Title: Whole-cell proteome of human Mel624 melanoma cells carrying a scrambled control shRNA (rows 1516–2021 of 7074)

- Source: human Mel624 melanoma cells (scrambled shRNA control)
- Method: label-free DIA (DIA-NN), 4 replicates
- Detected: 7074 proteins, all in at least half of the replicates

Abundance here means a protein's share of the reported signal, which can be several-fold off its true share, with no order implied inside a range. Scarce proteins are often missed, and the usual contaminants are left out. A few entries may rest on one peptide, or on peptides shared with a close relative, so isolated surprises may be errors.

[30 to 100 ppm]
- Aladin (AAAS)
- Alanine--tRNA ligase, cytoplasmic (AARS1)
- Alanine--tRNA ligase, mitochondrial (AARS2)
- Alpha-aminoadipic semialdehyde synthase, mitochondrial (AASS)
- Protein AATF (AATF)
- Multidrug resistance-associated protein 1 (ABCC1)
- ATP-binding cassette sub-family C member 5 (ABCC5)
- ATP-binding cassette sub-family D member 3 (ABCD3)
- ATP-binding cassette sub-family E member 1 (ABCE1)
- ATP-binding cassette sub-family F member 2 (ABCF2)
- sn-1-specific diacylglycerol lipase ABHD11 (ABHD11)
- Lysophosphatidylserine lipase ABHD12 (ABHD12)
- Activator of basal transcription 1 (ABT1)
- Medium-chain acyl-CoA ligase ACSF2, mitochondrial (ACSF2)
- Beta-centractin (ACTR1B/ACTR1A)
- Gamma-adducin (ADD3)
- Androglobin (ADGB)
- AF4/FMR2 family member 4 (AFF4)
- 1-acyl-sn-glycerol-3-phosphate acyltransferase alpha (AGPAT1)
- AH receptor-interacting protein (AIP)
- A-kinase anchor protein 12 (AKAP12)
- Aldo-keto reductase family 1 member B1 (AKR1B1)
- Alpha-aminoadipic semialdehyde dehydrogenase (ALDH7A1)
- Fructose-bisphosphate aldolase C (ALDOC)
- GDP-Man:Man(3)GlcNAc(2)-PP-Dol alpha-1,2-mannosyltransferase (ALG11)
- E3 ubiquitin-protein ligase AMFR (AMFR)
- Ankyrin repeat domain-containing protein 29 (ANKRD29)
- AP-1 complex subunit beta-1 (AP1B1)
- AP-2 complex subunit alpha-1 (AP2A1)
- DNA repair nuclease/redox regulator APEX1 (APEX1)
- RNA helicase aquarius (AQR/RRP12)
- ADP-ribosylation factor 4 (ARF4)
- Rho guanine nucleotide exchange factor 2 (ARHGEF2)
- AT-rich interactive domain-containing protein 1A (ARID1A)
- Armadillo repeat-containing protein 10 (ARMC10)
- Actin-related protein 2/3 complex subunit 1B (ARPC1B)
- Actin-related protein 2/3 complex subunit 2 (ARPC2)
- Actin-related protein 2/3 complex subunit 5 (ARPC5)
- Actin-related protein 2/3 complex subunit 5-like protein (ARPC5L)
- Autophagy-related protein 9A (ATG9A)
- Copper transport protein ATOX1 (ATOX1)
- Endoplasmic reticulum transmembrane helix translocase (ATP13A1)
- Sodium/potassium-transporting ATPase subunit beta-1 (ATP1B1)
- ATP synthase F(0) complex subunit k, mitochondrial (ATP5MK)
- V-type proton ATPase subunit S1 (ATP6AP1)
- V-type proton ATPase subunit C 1 (ATP6V1C1)
- V-type proton ATPase subunit D (ATP6V1D)
- V-type proton ATPase subunit H (ATP6V1H)
- Methylglutaconyl-CoA hydratase, mitochondrial (AUH)
- Small ribosomal subunit protein mS38 (AURKAIP1)
- Aurora kinase B (AURKB)
- Beta-2-microglobulin (B2M)
- Branched-chain alpha-ketoacid dehydrogenase kinase (BCKDK)
- B-cell CLL/lymphoma 7 protein family member C (BCL7C)
- BRD4-interacting chromatin-remodeling complex-associated protein (BICRA)
- Ribosome biogenesis protein BMS1 homolog (BMS1)
- BolA-like protein 2 (BOLA2)
- Golgi-resident adenosine 3',5'-bisphosphate 3'-phosphatase (BPNT2)
- Leydig cell tumor 10 kDa protein homolog (C19orf53)
- Nuclear nucleic acid-binding protein C1D (C1D)
- Caldesmon (CALD1)
- Caveolin-1 (CAV1)
- Carbonyl reductase [NADPH] 3 (CBR3/CBR1)
- Cell cycle and apoptosis regulator protein 2 (CCAR2)
- Coiled-coil domain-containing protein 12 (CCDC12)
- Coiled-coil domain-containing protein 134 (CCDC134)
- Coiled-coil domain-containing protein 33 (CCDC33)
- CD151 antigen (CD151)
- CD63 antigen (CD63)
- Parafibromin (CDC73)
- Cadherin-1 (CDH1)
- CDK5 regulatory subunit-associated protein 3 (CDK5RAP3)
- Cyclin-dependent kinase 9 (CDK9)
- Phosphatidate cytidylyltransferase 2 (CDS2)
- Centromere protein F (CENPF)
- Ceramide synthase 2 (CERS2)
- Chromatin assembly factor 1 subunit B (CHAF1B)
- Mitochondrial intermembrane space import and assembly protein 40 (CHCHD4)
- Protein cholesin (CHLSN)
- Charged multivesicular body protein 4b (CHMP4B)
- Charged multivesicular body protein 6 (CHMP6)
- Protein CIP2A (CIP2A)
- CDGSH iron-sulfur domain-containing protein 2 (CISD2)
- Creatine kinase B-type (CKB)
- Calponin-3 (CNN3)
- Cytochrome c oxidase assembly factor 7 (COA7)
- Coatomer subunit gamma-1 (COPG1)
- Ubiquinone biosynthesis monooxygenase COQ6, mitochondrial (COQ6)
- Coactosin-like protein (COTL1)
- Cytochrome c oxidase subunit 7A2-like, mitochondrial (COX7A2L)
- Cleavage and polyadenylation specificity factor subunit 1 (CPSF1)
- Cleavage and polyadenylation specificity factor subunit 2 (CPSF2)
- Carnitine O-palmitoyltransferase 1, liver isoform (CPT1A)
- Protein disulfide isomerase CRELD2 (CRELD2)
- Crooked neck-like protein 1 (CRNKL1)
- Ciliary rootlet coiled-coil protein 2 (CROCC2/STMN1/STMN2/…)
- Cartilage-associated protein (CRTAP)
- Cleavage stimulation factor subunit 3 (CSTF3)
- C-terminal-binding protein 2 (CTBP2)
- Cytochrome b5 (CYB5A)
- DDB1- and CUL4-associated factor 13 (DCAF13)
- Dynactin subunit 1 (DCTN1)
- Dynactin subunit 2 (DCTN2)
- Probable ATP-dependent RNA helicase DDX10 (DDX10)
- Probable ATP-dependent RNA helicase DDX52 (DDX52)
- Protein diaphanous homolog 1 (DIAPH1)
- Disks large homolog 1 (DLG1)
- DnaJ homolog subfamily B member 1 (DNAJB1)
- Mitochondrial import inner membrane translocase subunit TIM14 (DNAJC19)
- Deoxyribonuclease-2-alpha (DNASE2)
- Dynamin-2 (DNM2/DNM3)
- 5-hydroxymethyl-dUMP N-hydrolase (DNPH1)
- Deoxynucleotidyltransferase terminal-interacting protein 2 (DNTTIP2)
- Dedicator of cytokinesis protein 6 (DOCK6/DOCK7)
- Dipeptidyl peptidase 2 (DPP7)
- Ribonuclease 3 (DROSHA)
- Dual specificity protein phosphatase 23 (DUSP23)
- Cytoplasmic dynein 1 heavy chain 1 (DYNC1H1)
- Cytoplasmic dynein 1 light intermediate chain 2 (DYNC1LI2)
- Nondiscriminating glutamyl-tRNA synthetase EARS2, mitochondrial (EARS2)
- Ethylmalonyl-CoA decarboxylase (ECHDC1)
- Evolutionarily conserved signaling intermediate in Toll pathway, mitochondrial (ECSIT)
- Peroxisomal bifunctional enzyme (EHHADH)
- Eukaryotic translation initiation factor 2-alpha kinase 3 (EIF2AK3)
- Eukaryotic translation initiation factor 3 subunit K (EIF3K)
- Eukaryotic translation initiation factor 4 gamma 2 (EIF4G2)
- Eukaryotic translation initiation factor 5B (EIF5B)
- Elongin-B (ELOB)
- ER membrane protein complex subunit 1 (EMC1)
- ER membrane protein complex subunit 4 (EMC4)
- Endoplasmic reticulum membrane protein complex subunit 7 (EMC7)
- BRCA2-interacting transcriptional repressor EMSY (EMSY)
- Epidermal growth factor receptor kinase substrate 8 (EPS8)
- Endoplasmic reticulum metallopeptidase 1 (ERMP1)
- ERO1-like protein beta (ERO1B/ERO1A)
- Extended synaptotagmin-2 (ESYT2)
- Eukaryotic peptide chain release factor subunit 1 (ETF1)
- Exosome complex component CSL4 (EXOSC1)
- Exosome complex component RRP4 (EXOSC2)
- Junctional adhesion molecule A (F11R)
- Acyl-CoA (8-3)-desaturase (FADS1)
- Oxaloacetate tautomerase FAHD2A, mitochondrial (FAHD2A)
- Protein FAM136A (FAM136A)
- Farnesyl pyrophosphate synthase (FDPS)
- Fibronectin (FN1)
- Formin-binding protein 4 (FNBP4)
- Glycine--tRNA ligase (GARS1)
- Trifunctional purine biosynthetic protein adenosine-3 (GART)
- Lysosomal acid glucosylceramidase (GBA1)
- Glutaryl-CoA dehydrogenase, mitochondrial (GCDH)
- Stalled ribosome sensor GCN1 (GCN1)
- Glycine cleavage system H protein, mitochondrial (GCSH)
- Rab GDP dissociation inhibitor beta (GDI2)
- Gamma-glutamyl hydrolase (GGH)
- Growth hormone-inducible transmembrane protein (GHITM)
- PDZ domain-containing protein GIPC1 (GIPC1)
- Glycerol kinase (GK)
- Beta-galactosidase (GLB1)
- Guanine nucleotide-binding protein subunit alpha-14 (GNA14/GNA11/GNAQ/…)
- Guanine nucleotide-binding protein subunit beta-4 (GNB4)
- Guanine nucleotide-binding protein G(I)/G(S)/G(O) subunit gamma-5 (GNG5)
- Nucleolar GTP-binding protein 2 (GNL2)
- N-acetylglucosamine-6-sulfatase (GNS)
- Golgin subfamily B member 1 (GOLGB1)
- Golgi reassembly-stacking protein 2 (GORASP2)
- GPI-anchor transamidase component GPAA1 (GPAA1)
- G patch domain-containing protein 8 (GPATCH8)
- Neuronal membrane glycoprotein M6-a (GPM6A)
- G protein-regulated inducer of neurite outgrowth 1 (GPRIN1)
- Glutathione peroxidase 1 (GPX1)
- Probable glutathione peroxidase 8 (GPX8)
- Glutamate-rich WD repeat-containing protein 1 (GRWD1)
- Eukaryotic peptide chain release factor GTP-binding subunit ERF3A (GSPT1)
- General transcription factor 3C polypeptide 1 (GTF3C1)
- General transcription factor 3C polypeptide 2 (GTF3C2)
- Very-long-chain (3R)-3-hydroxyacyl-CoA dehydratase 2 (HACD2)
- Histidine--tRNA ligase, cytoplasmic (HARS1/HARS2)
- Histone deacetylase 2 (HDAC2)
- Hepatoma-derived growth factor-related protein 2 (HDGFL2)
- Vigilin (HDLBP)
- Protein HEXIM1 (HEXIM1)
- Hepatocyte growth factor-regulated tyrosine kinase substrate (HGS)
- High mobility group protein B2 (HMGB2)
- Hippocalcin-like protein 1 (HPCAL1)
- (3R)-3-hydroxyacyl-CoA dehydrogenase (HSD17B8)
- 17S U2 SnRNP complex component HTATSF1 (HTATSF1)
- Serine protease HTRA2, mitochondrial (HTRA2)
- Inhibitor of nuclear factor kappa-B kinase-interacting protein (IKBIP)
- U3 small nucleolar ribonucleoprotein protein IMP3 (IMP3)
- Inner centromere protein (INCENP)
- Isochorismatase domain-containing protein 2 (ISOC2)
- Pre-mRNA-splicing factor ISY1 homolog (ISY1)
- Integrin alpha-7 (ITGA7)
- Integrin alpha-E (ITGAE)
- Integrin beta-1 (ITGB1)
- Lysine--tRNA ligase (KARS1)
- Alpha-ketoglutarate dehydrogenase component 4 (KGD4)
- Kinesin-like protein KIF22 (KIF22)
- Lysine-rich nucleolar protein 1 (KNOP1)
- Importin subunit alpha-4 (KPNA3)
- Laminin subunit beta-1 (LAMB1)
- Cytosol aminopeptidase (LAP3)
- La-related protein 4 (LARP4)
- Leucine--tRNA ligase, mitochondrial (LARS2)
- Lysocardiolipin acyltransferase 1 (LCLAT1)
- Plastin-2 (LCP1/PLS3)
- Protein lin-7 homolog C (LIN7C)
- Leucine-rich repeat-containing protein 1 (LRRC1)
- Leucine-rich repeat-containing protein 47 (LRRC47)
- Acyl-protein thioesterase 1 (LYPLA1)
- LYR motif-containing protein 2 (LYRM2)
- Microtubule-actin cross-linking factor 1, isoforms 6/7 (MACF1)
- Transcription factor MafF (MAFF)
- Alpha-mannosidase 2C1 (MAN2C1)
- Microtubule-associated protein 4 (MAP4)
- Mitogen-activated protein kinase 1 (MAPK1)
- Mitogen-activated protein kinase 15 (MAPK15)
- S-adenosylmethionine synthase isoform type-2 (MAT2A)
- Protein max (MAX)
- Muscleblind-like protein 2 (MBNL2/MBNL1)
- Methylcrotonoyl-CoA carboxylase beta chain, mitochondrial (MCCC2)
- DNA replication licensing factor MCM2 (MCM2)
- DNA replication licensing factor MCM4 (MCM4)
- DNA replication licensing factor MCM5 (MCM5)
- DNA replication licensing factor MCM6 (MCM6)
- Enoyl-[acyl-carrier-protein] reductase, mitochondrial (MECR)
- Mediator of RNA polymerase II transcription subunit 1 (MED1)
- Methionine aminopeptidase 1 (METAP1)
- Mitofusin-2 (MFN2)
- Calcium uptake protein 1, mitochondrial (MICU1)
- Myeloid leukemia factor 2 (MLF2)
- Methylmalonyl-CoA mutase, mitochondrial (MMUT)
- M-phase phosphoprotein 8 (MPHOSPH8)
- 3-mercaptopyruvate sulfurtransferase (MPST)
- MRG/MORF4L-binding protein (MRGBP)
- Large ribosomal subunit protein uL13m (MRPL13)
- Large ribosomal subunit protein uL2m (MRPL2)
- Large ribosomal subunit protein uL22m (MRPL22)
- Large ribosomal subunit protein uL30m (MRPL30)
- Large ribosomal subunit protein bL34m (MRPL34)
- Large ribosomal subunit protein mL37 (MRPL37)
- Large ribosomal subunit protein mL39 (MRPL39)
- Large ribosomal subunit protein uL4m (MRPL4)
- Large ribosomal subunit protein mL40 (MRPL40)
- Large ribosomal subunit protein mL44 (MRPL44)
- Large ribosomal subunit protein mL51 (MRPL51)
- Large ribosomal subunit protein mL55 (MRPL55)
- Small ribosomal subunit protein uS12m (MRPS12)
- Small ribosomal subunit protein uS15m (MRPS15)
- Small ribosomal subunit protein mS40 (MRPS18B)
- Small ribosomal subunit protein bS21m (MRPS21)
- Small ribosomal subunit protein mS27 (MRPS27)
- Large ribosomal subunit protein mL65 (MRPS30)
- Small ribosomal subunit protein mS33 (MRPS33)
- Small ribosomal subunit protein uS9m (MRPS9)
- Ribosome-recycling factor, mitochondrial (MRRF)
- DNA mismatch repair protein Msh2 (MSH2)
- ATP synthase F(0) complex subunit 8 (MT-ATP8)
- Mitochondrial carrier homolog 1 (MTCH1)
- Mitochondrial fission process protein 1 (MTFP1)
- Myotrophin (MTPN)
- Metaxin-1 (MTX1)
- Unconventional myosin-Ib (MYO1B)
- Unconventional myosin-Ic (MYO1C)
- Nucleosome assembly protein 1-like 4 (NAP1L4)
- Asparaginyl-tRNA synthetase (NARS2)
- Probable N-acetyltransferase 14 (NAT14)
- Neutral cholesterol ester hydrolase 1 (NCEH1)
- Cytoplasmic protein NCK2 (NCK2)
- NADH dehydrogenase [ubiquinone] 1 alpha subcomplex subunit 9, mitochondrial (NDUFA9)
- Protein arginine methyltransferase NDUFAF7, mitochondrial (NDUFAF7)
- NADH dehydrogenase [ubiquinone] 1 beta subcomplex subunit 2, mitochondrial (NDUFB2)
- Nuclear factor related to kappa-B-binding protein (NFRKB)
- NFU1 iron-sulfur cluster scaffold homolog, mitochondrial (NFU1)
- Neuroguidin (NGDN)
- H/ACA ribonucleoprotein complex subunit 2 (NHP2)
- Protein Niban 2 (NIBAN2)
- MKI67 FHA domain-interacting nucleolar phosphoprotein (NIFK)
- NK-tumor recognition protein (NKTR)
- Glycylpeptide N-tetradecanoyltransferase 1 (NMT1)
- Nucleolar protein 10 (NOL10)
- Nucleolar protein 11 (NOL11)
- Nucleolar protein 6 (NOL6)
- H/ACA ribonucleoprotein complex subunit 3 (NOP10)
- Ribosome biogenesis protein NOP53 (NOP53)
- Neurogenic locus notch homolog protein 2 (NOTCH2)
- Puromycin-sensitive aminopeptidase (NPEPPS)
- NSFL1 cofactor p47 (NSFL1C)
- RNA cytosine C(5)-methyltransferase NSUN2 (NSUN2)
- 28S rRNA (cytosine-C(5))-methyltransferase (NSUN5)
- 5'-nucleotidase domain-containing protein 2 (NT5DC2)
- Nucleobindin-1 (NUCB1)
- Nucleobindin-2 (NUCB2)
- Nuclear pore complex protein Nup133 (NUP133)
- Nuclear pore complex protein Nup155 (NUP155)
- Nucleoporin p54 (NUP54)
- Nucleoporin p58/p45 (NUP58)
- Nuclear transport factor 2 (NUTF2)
- Nuclear RNA export factor 1 (NXF1)
- NTF2-related export protein 2 (NXT2)
- Proton-activated chloride channel (PACC1)
- Protein PALS2 (PALS2)
- Mitochondrial import inner membrane translocase subunit TIM16 (PAM16)
- Poly(A)-specific ribonuclease PARN (PARN)
- Pre-B-cell leukemia transcription factor-interacting protein 1 (PBXIP1)
- Phosphoenolpyruvate carboxykinase [GTP], mitochondrial (PCK2)
- PEST proteolytic signal-containing nuclear protein (PCNP)
- Programmed cell death protein 6 (PDCD6)
- Proline-, glutamic acid- and leucine-rich protein 1 (PELP1)
- Xaa-Pro dipeptidase (PEPD)
- Peroxisomal membrane protein PEX14 (PEX14)
- Prefoldin subunit 5 (PFDN5)
- ATP-dependent 6-phosphofructokinase, muscle type (PFKM)
- ATP-dependent 6-phosphofructokinase, platelet type (PFKP)
- Profilin-2 (PFN2)
- 6-phosphogluconate dehydrogenase, decarboxylating (PGD)
- Phosphoglucomutase-1 (PGM1)
- PHD finger protein 6 (PHF6)
- Pleckstrin homology-like domain family B member 1 (PHLDB1)
- Pirin (PIR)
- RNA-binding protein PNO1 (PNO1)
- DNA-directed RNA polymerase I subunit RPA1 (POLR1A)
- DNA-directed RNA polymerase I subunit RPA2 (POLR1B)
- DNA-directed RNA polymerases I and III subunit RPAC1 (POLR1C)
- DNA-directed RNA polymerases I and III subunit RPAC2 (POLR1D)
- DNA-directed RNA polymerase I subunit RPA49 (POLR1E)
- DNA-directed RNA polymerase I subunit RPA43 (POLR1F)
- DNA-directed RNA polymerase II subunit RPB2 (POLR2B)
- DNA-directed RNA polymerase II subunit RPB3 (POLR2C)
- DNA-directed RNA polymerase II subunit RPB4 (POLR2D)
- Peptidyl-prolyl cis-trans isomerase E (PPIE)
- Protein phosphatase 1G (PPM1G)
- Serine/threonine-protein phosphatase PP1-beta catalytic subunit (PPP1CB)
- Serine/threonine-protein phosphatase 1 regulatory subunit 10 (PPP1R10)
- Neurabin-2 (PPP1R9B)
- Palmitoyl-protein thioesterase 1 (PPT1)
- PRA1 family protein 2 (PRAF2)
- cAMP-dependent protein kinase type II-alpha regulatory subunit (PRKAR2A)
- Protein PRRC2C (PRRC2C)
- Proteasome subunit alpha type-3 (PSMA3)
- Proteasome subunit alpha type-5 (PSMA5)
- Proteasome subunit beta type-7 (PSMB7)
- 26S proteasome regulatory subunit 7 (PSMC2)
- 26S proteasome regulatory subunit 10B (PSMC6)
- 26S proteasome non-ATPase regulatory subunit 1 (PSMD1)
- 26S proteasome non-ATPase regulatory subunit 11 (PSMD11)
- 26S proteasome non-ATPase regulatory subunit 13 (PSMD13)
- 26S proteasome non-ATPase regulatory subunit 2 (PSMD2)
- 26S proteasome non-ATPase regulatory subunit 3 (PSMD3)
- 26S proteasome non-ATPase regulatory subunit 4 (PSMD4)
- 26S proteasome non-ATPase regulatory subunit 6 (PSMD6)
- 26S proteasome non-ATPase regulatory subunit 8 (PSMD8)
- Proteasome activator complex subunit 1 (PSME1)
- Small ribosomal subunit protein mS39 (PTCD3)
- Prostaglandin E synthase 2 (PTGES2)
- Prostaglandin F2 receptor negative regulator (PTGFRN)
- Pumilio homolog 1 (PUM1/PUM2)
- Transcriptional regulator protein Pur-beta (PURB)
- Pyrroline-5-carboxylate reductase 2 (PYCR2)
- Glycogen phosphorylase, brain form (PYGB)
- Nicotinate-nucleotide pyrophosphorylase [carboxylating] (QPRT)
- Ras-related protein Rab-35 (RAB35)
- Ras-related protein Rab-3A (RAB3A)
- Ras-related protein Rab-8B (RAB8B)
- UV excision repair protein RAD23 homolog A (RAD23A/RAD23B)
- DNA repair protein RAD50 (RAD50)
- mRNA export factor RAE1 (RAE1)
- Ras-related protein Rap-2a (RAP2A/RAP2B)
- Arginine--tRNA ligase, cytoplasmic (RARS1)
- Ras GTPase-activating protein 3 (RASA3)
- Retinoblastoma-binding protein 5 (RBBP5)
- RNA binding protein fox-1 homolog 2 (RBFOX2)
- RNA-binding protein 10 (RBM10)
- RNA-binding protein 15 (RBM15)
- Probable RNA-binding protein 19 (RBM19)
- E3 ubiquitin-protein ligase RBX1 (RBX1)
- Retinol dehydrogenase 14 (RDH14)
- Receptor expression-enhancing protein 5 (REEP5)
- Receptor expression-enhancing protein 6 (REEP6)
- RNA exonuclease 4 (REXO4)
- Replication factor C subunit 2 (RFC2)
- Replication factor C subunit 4 (RFC4)
- Mitochondrial Rho GTPase 2 (RHOT2)
- Regulator of microtubule dynamics protein 3 (RMDN3)
- E3 ubiquitin-protein ligase RNF168 (RNF168)
- E3 ubiquitin-protein ligase RING2 (RNF2)
- E3 ubiquitin-protein ligase RNF5 (RNF5)
- Ribonuclease inhibitor (RNH1)
- Ribosome production factor 1 (RPF1)
- Ribosomal protein eL42-like (RPL36AL)
- Active regulator of SIRT1 (RPS19BP1)
- Probable ribosome biogenesis protein RLP24 (RSL24D1)
- Reticulon-3 (RTN3)
- Runt-related transcription factor 3 (RUNX3)
- Protein S100-A10 (S100A10)
- Spliceosome associated factor 3, U4/U6 recycling protein (SART3)
- Ribosome maturation protein SBDS (SBDS)
- Protein scribble homolog (SCRIB)
- Stromal cell-derived factor 2 (SDF2)
- Signal peptidase complex catalytic subunit SEC11C (SEC11C)
- Protein transport protein Sec23B (SEC23B)
- Sentrin-specific protease 3 (SENP3)
- Small EDRK-rich factor 2 (SERF2)
- Small glutamine-rich tetratricopeptide repeat-containing protein alpha (SGTA)
- SH3 domain-binding glutamic acid-rich-like protein 3 (SH3BGRL3)
- Paired amphipathic helix protein Sin3a (SIN3A)
- Signal-induced proliferation-associated protein 1 (SIPA1)
- Tyrosine-protein phosphatase non-receptor type substrate 1 (SIRPA)
- Superkiller complex protein 8 (SKIC8)
- Monocarboxylate transporter 1 (SLC16A1)
- Sodium-dependent phosphate transporter 1 (SLC20A1)
- Mitochondrial glutamate carrier 1 (SLC25A22)
- Long-chain fatty acid transport protein 4 (SLC27A4)
- High affinity copper uptake protein 1 (SLC31A1)
- Anion exchange protein 2 (SLC4A2)
- SWI/SNF-related matrix-associated actin-dependent regulator of chromatin subfamily D member 1 (SMARCD1)
- SWI/SNF-related matrix-associated actin-dependent regulator of chromatin subfamily D member 2 (SMARCD2)
- Small integral membrane protein 20 (SMIM20)
- Small nuclear ribonucleoprotein E (SNRPE)
- Cytospin-A (SPECC1L)
- SPRY domain-containing protein 4 (SPRYD4)
- S1 RNA-binding domain-containing protein 1 (SRBD1)
- Helicase SRCAP (SRCAP)
- Sorcin (SRI)
- Signal recognition particle subunit SRP72 (SRP72)
- Lupus La protein (SSB)
- Signal transducing adapter molecule 1 (STAM)
- Double-stranded RNA-binding protein Staufen homolog 1 (STAU1/STAU2)
- Serine-threonine kinase receptor-associated protein (STRAP)
- Syntaxin-5 (STX5)
- Syntaxin-6 (STX6)
- Inactive C-alpha-formylglycine-generating enzyme 2 (SUMF2)
- SUN domain-containing protein 1 (SUN1)
- Transcription elongation factor SPT5 (SUPT5H)
- E3 ubiquitin-protein ligase synoviolin (SYVN1)
- Transforming acidic coiled-coil-containing protein 1 (TACC1)
- TATA-binding protein-associated factor 2N (TAF15)
- Threonine--tRNA ligase 1, cytoplasmic (TARS1)
- Tubulin-specific chaperone A (TBCA)
- Testis-expressed protein 264 (TEX264)
- Protein THEM6 (THEM6)
- THO complex subunit 1 (THOC1)
- THO complex subunit 5 (THOC5)
- Nucleolysin TIAR (TIAL1)
- Mitochondrial import inner membrane translocase subunit Tim23 (TIMM23)
- Mitochondrial import inner membrane translocase subunit Tim9 (TIMM9)
- Metalloproteinase inhibitor 3 (TIMP3)
- Toll-like receptor 3 (TLR3)
- Transmembrane protein 160 (TMEM160)
- Transmembrane protein 177 (TMEM177)
- Transmembrane protein 214 (TMEM214)
- Transmembrane protein 230 (TMEM230)
- Dolichyl-diphosphooligosaccharide--protein glycosyltransferase subunit TMEM258 (TMEM258)
- Cell cycle control protein 50A (TMEM30A)
- Proton-transporting V-type ATPase complex assembly regulator TMEM9 (TMEM9)
- Tropomodulin-3 (TMOD3)
- Protein O-mannosyl-transferase TMTC3 (TMTC3)
- Tumor necrosis factor alpha-induced protein 2 (TNFAIP2)
- Transportin-1 (TNPO1)
- Transportin-2 (TNPO2/TNPO1)
- Transportin-3 (TNPO3)
- Mitochondrial import receptor subunit TOM7 homolog (TOMM7)
- TP53-binding protein 1 (TP53BP1)
- Tropomyosin alpha-1 chain (TPM1)
- Targeting protein for Xklp2 (TPX2)
- E3 ubiquitin-protein ligase TRIM21 (TRIM21)
- TRIO and F-actin-binding protein (TRIOBP)
- Transient receptor potential cation channel subfamily V member 2 (TRPV2)
- Protein tweety homolog 3 (TTYH3)
- Tubulin beta-2A chain (TUBB2A)
- Thioredoxin domain-containing protein 17 (TXNDC17)
- Ubiquitin-associated protein 2-like (UBAP2L)
- Ubiquitin-conjugating enzyme E2 L3 (UBE2L3)
- Ubiquitin-fold modifier 1 (UFM1)
- Regulator of nonsense transcripts 1 (UPF1)
- Ubiquinol-cytochrome-c reductase complex assembly factor 3 (UQCC3)
- General vesicular transport factor p115 (USO1)
- Ubiquitin carboxyl-terminal hydrolase 5 (USP5)
- Ubiquitin carboxyl-terminal hydrolase 7 (USP7)
- Probable U3 small nucleolar RNA-associated protein 11 (UTP11)
- U3 small nucleolar RNA-associated protein 15 homolog (UTP15)
- U3 small nucleolar RNA-associated protein 18 homolog (UTP18)
- U3 small nucleolar RNA-associated protein 4 homolog (UTP4)
- Vesicle-associated membrane protein 3 (VAMP3)
- Vacuolar protein sorting-associated protein 26A (VPS26A)
- Vacuolar protein sorting-associated protein 35 (VPS35)
- Vesicle transport through interaction with t-SNAREs homolog 1B (VTI1B)
- Tryptophan--tRNA ligase, cytoplasmic (WARS1)
- WD repeat-containing protein 5 (WDR5)
- WD repeat-containing protein 82 (WDR82)
- Pre-mRNA-splicing regulator WTAP (WTAP)
- Tyrosine--tRNA ligase, mitochondrial (YARS2)
- YLP motif-containing protein 1 (YLPM1)
- ATP-dependent zinc metalloprotease YME1L1 (YME1L1)
- YTH domain-containing protein 1 (YTHDC1)
- YTH domain-containing family protein 3 (YTHDF3/YTHDF1/YTHDF2)
- Zinc finger CCCH domain-containing protein 13 (ZC3H13)
- Zinc finger CCCH domain-containing protein 14 (ZC3H14)
- Zinc finger CCCH domain-containing protein 18 (ZC3H18)
- Zinc finger CCHC domain-containing protein 8 (ZCCHC8)
- Zinc finger FYVE domain-containing protein 16 (ZFYVE16)
- Zinc finger protein 445 (ZNF445/ZNF616/ZNF845)
- Zinc finger protein 512 (ZNF512)
- Zinc finger protein 579 (ZNF579)
- Zinc finger protein 638 (ZNF638)
- Centromere/kinetochore protein zw10 homolog (ZW10)